**TGGT1_260140, phosphomannose isomerase type I protein, Toxoplasma gondii**

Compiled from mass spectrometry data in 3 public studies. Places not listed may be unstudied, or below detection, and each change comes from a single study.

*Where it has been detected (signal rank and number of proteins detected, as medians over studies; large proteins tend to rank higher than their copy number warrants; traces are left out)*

tachyzoites	no. 2100 of 4800 (2 studies, 2000 to 2300)

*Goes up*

iron depletion (deferoxamine) vs control, in Toxoplasma gondii GT1 tachyzoites purified from infected human foreskin fibroblast cultures: 1.5-fold (n=3)
1% oxygen vs 21% oxygen, in parasites with wild-type TgPRO, in Toxoplasma gondii tachyzoites (RH dKU80 background) complemented with TgPRO, grown in human fibroblasts and isolated: 1.3-fold (n=3)